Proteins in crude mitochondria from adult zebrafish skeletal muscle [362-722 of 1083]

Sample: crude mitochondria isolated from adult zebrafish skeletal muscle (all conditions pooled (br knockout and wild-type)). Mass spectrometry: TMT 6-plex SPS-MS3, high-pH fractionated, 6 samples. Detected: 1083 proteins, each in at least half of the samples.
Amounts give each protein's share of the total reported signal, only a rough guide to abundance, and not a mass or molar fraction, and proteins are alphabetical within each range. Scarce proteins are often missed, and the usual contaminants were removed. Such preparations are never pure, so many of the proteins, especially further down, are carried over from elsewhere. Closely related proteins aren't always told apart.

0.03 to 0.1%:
anxa11b (Annexin); ap2b1 (AP complex subunit beta); bin1b (Bridging integrator 1b); cfl1 (Cofilin-1); flot2a (Flotillin-2a); histh1l1 (Histone H1); khdrbs1a (KH domain-containing, RNA-binding, signal transduction-associated protein 1); ndufs4 (NADH dehydrogenase [ubiquinone] iron-sulfur protein 4, mitochondrial); stxbp3 (Syntaxin-binding protein 3); tmod4 (Sk-tropomodulin).

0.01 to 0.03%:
A0A0R4ITI9; A0A140LFP0; A0A140LFP6; A0A140LGF7; A0A2R8QCR5; A0A2R8QHZ3; a2m2e (Alpha-2 macroglobulin-like protein); aars (Alanine--tRNA ligase, cytoplasmic); abcb7 (Iron-sulfur clusters transporter ABCB7, mitochondrial); abcf1 (ATP-binding cassette sub-family F member 1); ablim1b (Actin-binding LIM protein 1b); ace (Angiotensin-converting enzyme); acot20 (Acyl-CoA thioesterase 20); acss1 (Acetyl-coenzyme A synthetase); actc1a (Actin alpha cardiac muscle 1a); actn4 (Actinin, alpha 4); actr2a/actr2b (Actin-related protein 2-A).
adh8a (Alcohol dehydrogenase 8a); agxt2 (Alanine--glyoxylate aminotransferase 2, mitochondrial); ak2 (Adenylate kinase 2, mitochondrial); ak4 (Adenylate kinase 4, mitochondrial); aldh1a2 (Retinal dehydrogenase 2); aldh1l2 (10-formyltetrahydrofolate dehydrogenase); aldh2.1 (aldehyde dehydrogenase (NAD(+))); aldh3a2a (Aldehyde dehydrogenase); aldob (Fructose-bisphosphate aldolase B); ank3b; ano10 (Anoctamin-10); anpepb.1 (Aminopeptidase); anxa11a (Annexin); anxa4 (Annexin); ap2a1; apex1 (DNA repair nuclease APEX1); arl8ba (ADP-ribosylation factor-like protein 8B-A).
atad3 (ATPase family AAA domain containing 3); atp1b3b (Sodium/potassium-transporting ATPase subunit beta); atp5f1d (ATP synthase F(1) complex subunit delta, mitochondrial); atp5j (ATP synthase-coupling factor 6, mitochondrial); atp6v1g1 (V-type proton ATPase subunit G); basp1 (Brain acid soluble protein 1 homolog); bckdk (Protein-serine/threonine kinase); bcl2l13 (BCL2-like 13); bhmt (Betaine--homocysteine S-methyltransferase 1); c3a.3 (Complement C3a, tandem duplicate 3); calb2b (Calbindin 2, (Calretinin)); calr3a (Calreticulin); camk2b1 (Calcium/calmodulin-dependent protein kinase type II delta 1 chain); capn2b (calpain-2); capn3b (Calpain-3); capza1b (F-actin-capping protein subunit alpha); card19 (Caspase recruitment domain-containing protein 19).
cast (Calpastatin); cavin1a (Caveolae-associated protein 1); cct3 (T-complex protein 1 subunit gamma); cfl2 (Cofilin 2 (Muscle)); chchd3a (Coiled-coil-helix-coiled-coil-helix domain containing 3a isoform 2); chchd6a (MICOS complex subunit mic25a); chdh (Choline dehydrogenase); cisd1 (CDGSH iron sulfur domain 1); clta (Clathrin light chain); clybl (Citramalyl-CoA lyase, mitochondrial); cndp2 (Cytosolic non-specific dipeptidase); cnp; col1a1b (Collagen, type I, alpha 1b precursor); col1a2 (Collagen alpha-2(I) chain isoform X1); col6a1 (Collagen, type VI, alpha 1); copa (Coatomer subunit alpha); coq5 (2-methoxy-6-polyprenyl-1,4-benzoquinol methylase, mitochondrial).
coq8a (Atypical kinase COQ8A, mitochondrial); cox6a1 (Cytochrome c oxidase subunit 6A, mitochondrial); cox6a2 (Cytochrome c oxidase subunit 6A, mitochondrial); cpt1ab (carnitine O-palmitoyltransferase); crata (Carnitine O-acetyltransferase); ctnna1 (Catenin alpha-1); ctsa (Carboxypeptidase); cyc (Cytochrome c); dao.2 (D-amino-acid oxidase); dbi (Acyl-CoA-binding protein); dcn (Decorin); dhrs12la (DHRS-12_like_SDR_c-like domain-containing protein); dlst; dmgdh; dnajc11; dysf (Dysferlin); echdc2 (Zgc:85763).
echs1 (Enoyl-CoA hydratase, mitochondrial); eef2b (Elongation factor 2b); eif3ba (Eukaryotic translation initiation factor 3 subunit B); eif4a1a (RNA helicase); eno1a (phosphopyruvate hydratase); epb41b (Protein 4.1); epb41l3b (Band 4.1-like protein 3b); ephx1 (Epoxide hydrolase); ephx5 (Epoxide hydrolase 5); fabp3 (Fatty acid-binding protein 3, muscle and heart); fabp4a (Fatty acid binding protein 11a); fkbp1aa (Peptidyl-prolyl cis-trans isomerase); fkbp1b (Peptidyl-prolyl cis-trans isomerase); flncb; flot1b (Flotillin); fmo5 (Dimethylaniline monooxygenase); fth1a (Ferritin).
g6pd (Glucose-6-phosphate 1-dehydrogenase); gapdh-2 (Glyceraldehyde-3-phosphate dehydrogenase 2); gldc (glycine dehydrogenase (aminomethyl-transferring)); gna13b (Guanine nucleotide binding protein (G protein), alpha 13b); gnai2a (Guanine nucleotide-binding protein G(i) subunit alpha-2); gnb1 (Guanine nucleotide-binding protein G(I)/G(S)/G(T) subunit beta-1); gnsb (N-acetylglucosamine-6-sulfatase); gpd1b (Glycerol-3-phosphate dehydrogenase); gpd2 (Glycerol-3-phosphate dehydrogenase, mitochondrial); gpib (Glucose-6-phosphate isomerase); gpx1a (Glutathione peroxidase); grhpra (Glyoxylate reductase/hydroxypyruvate reductase); gsna (Gelsolin); gstk1 (Glutathione S-transferase kappa); gstr (Glutathione S-transferase rho); gyg1b (glycogenin glucosyltransferase); h1l1 (Histone H1).
h2afy2 (Core histone macro-H2A); hbaa2 (Hemoglobin, alpha adult 2); hhatlb (Hedgehog acyltransferase-like, b); hnrnpa0a (Zgc:77366); hnrnpa0b (Heterogeneous nuclear ribonucleoprotein A0); hsc70 (Heat shock cognate 71 kDa protein); hsd17b10 (3-hydroxyacyl-CoA dehydrogenase type-2); hsd17b4 (Peroxisomal multifunctional enzyme type 2); hsd17b8 ((3R)-3-hydroxyacyl-CoA dehydrogenase); hsp90a.1 (Heat shock protein HSP 90-alpha 1); hsp90aa1.2 (Heat shock protein 90, alpha (cytosolic), class A member 1, Tandem duplicate 2); hspe1 (10 kDa heat shock protein, mitochondrial); hyou1 (Hypoxia up-regulated protein 1); idh3b (Isocitrate dehydrogenase); idh3g (Isocitrate dehydrogenase); igfn1.1; ighm.
itgb1a (Integrin beta); itgb2 (Integrin beta); itih3b.2 (Zgc:112265); itln3 (Intelectin 3); jph1b (Junctophilin); jph2 (Junctophilin); jupa (Junction plakoglobin a); lcp1 (Plastin-2); ldha (L-lactate dehydrogenase A chain); lgals2a (Galectin); lgals3 (Galectin); lgals3l (Galectin); lman2 (Lectin, mannose-binding 2); lmnb2 (Lamin-B2); LOC100334800 (Microfibril-associated glycoprotein 4-like); LOC100535236 (Beta-glucuronidase); ly75 (Lymphocyte antigen 75).
lyz (lysozyme); mapre1a (Microtubule-associated protein RP/EB family member 1); mccc1 (Methylcrotonoyl-CoA carboxylase subunit alpha, mitochondrial); mcee (Methylmalonyl-CoA epimerase, mitochondrial); mcts1 (Malignant T-cell-amplified sequence 1); mdh1aa (Malate dehydrogenase); mesd (LRP chaperone MESD); mlec (Malectin); mpc1 (Mitochondrial pyruvate carrier); mpc2; mpp1 (55 kDa erythrocyte membrane protein); mrc1b (Mannose receptor c type 1); mrpl1 (Large ribosomal subunit protein uL1m); mrpl49 (Large ribosomal subunit protein mL49); mt-nd5 (NADH-ubiquinone oxidoreductase chain 5); mtch2 (Mitochondrial carrier homolog 2); mtif2 (Translation initiation factor IF-2).
mybpc1 (Myosin-binding protein C, slow-type); mycbp2 (E3 ubiquitin-protein ligase MYCBP2); myh9a; myl12.1 (Myosin, light chain 12, genome duplicate 1); myoz1a (Myozenin-1a); napab (N-ethylmaleimide sensitive fusion protein attachment protein alpha); nars; nbeal1 (Neurobeachin-like protein 2); ndufa6 (NADH dehydrogenase [ubiquinone] 1 alpha subcomplex subunit 6); ndufab1a (Acyl carrier protein); ndufb10 (NADH dehydrogenase [ubiquinone] 1 beta subcomplex subunit 10); ndufb3 (NADH dehydrogenase [ubiquinone] 1 beta subcomplex subunit 3); ndufb4 (NADH dehydrogenase [ubiquinone] 1 beta subcomplex subunit 4); ndufs5 (NADH dehydrogenase [ubiquinone] iron-sulfur protein 5); ndufs7 (NADH dehydrogenase [ubiquinone] iron-sulfur protein 7, mitochondrial); neff1 (Uncharacterized protein LOC321113); nefma (Neurofilament medium chain a).
neu3.5 (exo-alpha-sialidase); nit2 (Omega-amidase NIT2); npepps; nsfa (Vesicle-fusing ATPase); nt5c3 (Cytosolic 5'-nucleotidase 3); nt5e (5'-nucleotidase); oat (Ornithine aminotransferase); ogdhb (2-oxoglutarate dehydrogenase complex component E1); ola1 (Obg-like ATPase 1); oxct1b (Succinyl-CoA:3-ketoacid-coenzyme A transferase); pabpc1a (Polyadenylate-binding protein 1A); pcca (Propionyl-CoA carboxylase alpha chain, mitochondrial); pck2 (phosphoenolpyruvate carboxykinase (GTP)); pcmtl (Protein-L-isoaspartate O-methyltransferase); pdap1b (Pdgfa associated protein 1); pdia4 (Protein disulfide-isomerase A4); pdia6 (Protein disulfide-isomerase A6).
pdlim7; pdp1 ([Pyruvate dehydrogenase [acetyl-transferring]]-phosphatase 1, mitochondrial); pgrmc1 (Membrane-associated progesterone receptor component 1); pls3 (Plastin-3); pmpca (Mitochondrial-processing peptidase subunit alpha); ppiaa (Peptidyl-prolyl cis-trans isomerase); ppib (Peptidyl-prolyl cis-trans isomerase); ppp1cb (Serine/threonine-protein phosphatase); prdx4 (thioredoxin-dependent peroxiredoxin); prdx5 (Peroxiredoxin-5); prdx6 (Peroxiredoxin-6); psma5 (Proteasome subunit alpha type); psma8 (Proteasome subunit alpha type); psmc3 (26S proteasome regulatory subunit 6A); psmc4 (26S proteasome regulatory subunit 6B); psmc5 (26S proteasome regulatory subunit 8); psmc6 (26S proteasome regulatory subunit 10B).
psmd1 (26S proteasome non-ATPase regulatory subunit 1); psmd6 (26S proteasome non-ATPase regulatory subunit 6); psme1 (Proteasome activator complex subunit 1); psme2 (Proteasome activator complex subunit 2); pter (N-acetyltaurine hydrolase); ptprc (Protein-tyrosine-phosphatase); pygmb (Alpha-1,4 glucan phosphorylase); rab10 (small monomeric GTPase); rab11a (small monomeric GTPase); rab2a (RAB2A, member RAS oncogene family); ralbb (small monomeric GTPase); ran (GTP-binding nuclear protein Ran); rap1b (Ras-related protein Rap-1b); rhoad/rhoab (Rho-related GTP-binding protein RhoA-D); rpl14 (Large ribosomal subunit protein eL14); rpl5b (Large ribosomal subunit protein uL18); rpl7 (Large ribosomal subunit protein uL30).
rpl7a (60S ribosomal protein L7a); rpl8 (Large ribosomal subunit protein uL2); rplp0 (Large ribosomal subunit protein uL10); rps12 (40S ribosomal protein S12); rps14 (Small ribosomal subunit protein uS11); rps19 (Small ribosomal subunit protein eS19); rps2 (Small ribosomal subunit protein uS5); rpsa (Small ribosomal subunit protein uS2); rtn2b (Reticulon); rtn4b (Reticulon); rtn4ip1 (NAD(P)H oxidoreductase RTN4IP1, mitochondrial); s100a10b (Protein S100); s100u (S100 calcium-binding protein U); sars1 (Serine--tRNA ligase, cytoplasmic); scp2b (Sterol carrier protein 2b); sdcbp2 (Sdcbp protein); serpinb14 (Serpin B6).
sfxn2 (Sideroflexin); sgca (Sarcoglycan, alpha); shmt2 (glycine hydroxymethyltransferase); si:ch211-132g1.3; si:ch211-14a17.10; si:ch211-161h7.8; si:ch211-212c13.8; si:ch211-288g17.3 (Chromosomal protein D1); si:ch211-51c14.1 (Protein kinase C and casein kinase substrate in neurons protein 3); slc16a1b (Monocarboxylate transporter 1); slc25a11 (Mitochondrial 2-oxoglutarate/malate carrier protein); slc25a20 (Mitochondrial carnitine/acylcarnitine carrier protein); slc27a1a (Arachidonate--CoA ligase); slc3a2b (Solute carrier family 3 member 2b); slc44a2 (Choline transporter-like protein 2); slc4a1a (Anion exchange protein); smyd1a.
smyhc1 (Slow myosin heavy chain 1); snx1a (Sorting nexin-1); sod2 (Superoxide dismutase); sqor (Sulfide:quinone oxidoreductase, mitochondrial); suclg2 (Succinyl-CoA ligase subunit beta); syncripl (Synaptotagmin binding, cytoplasmic RNA interacting protein, like); synj2bp (Synaptojanin-2-binding protein); tecra (Very-long-chain enoyl-CoA reductase); tecrl2b (Very-long-chain enoyl-CoA reductase); tfam (Transcription factor A, mitochondrial); tln1 (Talin-1); tmed2 (Transmembrane emp24 domain trafficking protein 2); tmem182a (Transmembrane protein 182); tmod2 (Tropomodulin-2); tnni2b.2 (Troponin I type 2B (skeletal, fast), Tandem duplicate 2); tomm70a (Mitochondrial import receptor subunit TOM70); txndc17 (Thioredoxin domain-containing protein 17).
txndc5 (protein disulfide-isomerase); uba1 (E1 ubiquitin-activating enzyme); ube2l3a (E2 ubiquitin-conjugating enzyme); ugp2a (UTP--glucose-1-phosphate uridylyltransferase); uqcrb (Cytochrome b-c1 complex subunit 7); vapal (Vesicle-associated membrane protein-associated protein A); vdac1 (Non-selective voltage-gated ion channel VDAC1); vdac3; vrk1 (Serine/threonine-protein kinase VRK1); wu:fj33a08 (Tubulin beta chain); ybx1 (Y-box-binding protein 1); ywhae1 (14-3-3 protein epsilon); ywhae2 (14-3-3 protein epsilon); ywhaqb (14-3-3 protein theta); zgc:101569; zgc:154046 (Carnitine O-acetyltransferase); zgc:162944 (Uncharacterized protein LOC569993).
zgc:55891 (V-type proton ATPase subunit a); zgc:56493 (Thioredoxin); zgc:66156.

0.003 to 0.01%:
A0A0G2L974; A0A0R4IUE2; aass (Alpha-aminoadipic semialdehyde synthase, mitochondrial); abat (4-aminobutyrate aminotransferase, mitochondrial); ak3 (GTP:AMP phosphotransferase AK3, mitochondrial); aldh9a1a (4-trimethylaminobutyraldehyde dehydrogenase A); amt (Aminomethyltransferase); anxa5b (Annexin); atp1b1b (Sodium/potassium-transporting ATPase subunit beta); atp5if1a (ATPase inhibitor A, mitochondrial); bckdha (2-oxoisovalerate dehydrogenase subunit alpha); capn2a (calpain-2); coq3 (Ubiquinone biosynthesis O-methyltransferase, mitochondrial); cyb5a (Cytochrome b5); dhodh (Dihydroorotate dehydrogenase (quinone), mitochondrial); dnajc5aa (DnaJ homolog subfamily C member 5); eif1 (Eukaryotic translation initiation factor 1); eppk1 (Epiplakin); glyctk (Glycerate kinase); gstp1; gys1 (Glycogen [starch] synthase); hspg2; ldb3a; leg1b (Protein leg1b); LOC557979; mb (Myoglobin); micu3b (Mitochondrial calcium uptake family, member 3b); mpx (Myeloperoxidase).
myof (Myoferlin); ndufs8a (NADH dehydrogenase [ubiquinone] iron-sulfur protein 8, mitochondrial); ociad1 (OCIA domain-containing protein 1); pdlim5a (PDZ and LIM domain 5); rab1ba (ZRAB1B, member RAS oncogene family a); sdhdb (Succinate dehydrogenase [ubiquinone] cytochrome b small subunit B, mitochondrial); si:ch211-107o10.3 (Si:ch211-107o10.3); si:ch211-140m22.7 (ATP synthase peripheral stalk subunit F6, mitochondrial); si:ch211-251b21.1 (Glutamate receptor); slc3a2a (Solute carrier family 3 member 2a); ssr1 (Translocon-associated protein subunit alpha); sypl2a (Synaptophysin-like 2a); timm50 (Mitochondrial import inner membrane translocase subunit TIM50); vclb (Vinculin).